## Fatty acids, ceramides and phosphatidylinositols in healthy adult human plasma, negative-ion LC-MS

Blood plasma from healthy adult volunteers was extracted with a one-phase solvent mixture and analysed by reversed-phase UHPLC-QTOF mass spectrometry with negative electrospray ionization. This mode captures lipids that form anions readily, chiefly free fatty acids, ceramides and phosphatidylinositols, which were matched to a curated plasma lipid database.

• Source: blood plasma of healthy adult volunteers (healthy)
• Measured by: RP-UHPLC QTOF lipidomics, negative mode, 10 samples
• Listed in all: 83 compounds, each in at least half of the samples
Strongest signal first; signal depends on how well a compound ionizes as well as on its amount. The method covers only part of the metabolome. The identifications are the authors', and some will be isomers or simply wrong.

• FA 18:1
• FA 16:0
• FA 18:2
• FA 18:0
• Cer 18:1;O2/24:0
• PI 18:0_20:4
• Cer 18:1;O2/22:0
• Cer 18:2;O2/24:0
• Cer 18:1;O2/23:0
• FA 16:1
• Cer 18:1;O2/24:1
• Cer 18:1;O2/26:1
• FA 14:0
• FA 20:4
• FA 18:3
• FA 22:6
• PI 18:1_18:1
• Cer 18:2;O2/23:0
• Cer 18:1;O2/16:0
• Cer 18:1;O2/25:0
• Cer 18:0;O2/24:0
• FA 17:0
• Cer 18:2;O2/22:0
• Cer 18:1;O2/23:1
• Cer 40:2;O2
• FA 20:1
• Cer 18:1;O2/20:0
• Cer 19:1;O2/24:0
• Cer 18:0;O2/24:1
• Cer 18:0;O2/22:0
• FA 20:3
• FA 22:5
• FA 20:2
• PI 18:0_18:1
• PI 16:0_18:2
• PI 16:0_20:4
• PI 18:1_16:0
• PI 16:0_18:1
• FA 17:1
• PI 18:0_20:3
• Cer 20:1;O2/24:0
• FA 24:1
• Cer 44:1;O2
• Cer 18:1;O2/25:1
• Cer 18:0;O2/23:0
• FA 22:4
• Cer 18:1;O2/18:0
• FA 15:0
• FA 20:0
• FA 26:0
• PI 18:0_18:2
• FA 22:0
• FA 14:1
• PI 38:5
• FA 20:5
• PI 18:0_22:6
• PI 18:1/18:2
• FA 19:1
• FA 22:1
• Cer 18:0;O2/16:0
• Cer 18:1;O2/16:1
• FA 24:0
• FA 16:2
• PI 16:0_20:3
• LPI 18:0
• PI 18:0_22:5
• FA 19:0
• FA 23:0
• PI 38:6
• PI 18:1_20:4
• Cer 18:0;O2/25:0
• Cer 18:0;O2/18:0
• FA 22:3
• LPI 20:4
• FA 22:2
• Cer 22:1;O2/24:0
• FA 16:3
• PI 16:0_16:1
• LPI 18:2
• LPI 18:1
• PI 32:0
• Cer 18:1;O2/20:1
• LPI 16:0

Oleic, palmitic, linoleic and stearic acids dominate, matching the main non-esterified fatty acids of human plasma. Among ceramides, very-long-chain species such as Cer 18:1;O2/24:0 and 22:0 outrank the 16:0 form, and PI 18:0_20:4 is the leading phosphatidylinositol. Free fatty acid levels depend on fasting state and on lipolysis after blood collection.